Title: Labeo rohita ROHU_007000, Calreticulin-like protein [A0A498MMJ7]

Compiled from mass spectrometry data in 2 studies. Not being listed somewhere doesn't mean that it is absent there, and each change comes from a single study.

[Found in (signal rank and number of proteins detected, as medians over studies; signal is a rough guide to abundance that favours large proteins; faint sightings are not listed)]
intestine  no. 120 of 2000 (1 study)
kidney (Labeo rohita with Edwardsiella tarda)  no. 180 of 660 (1 study)
kidney  no. 290 of 820 (1 study)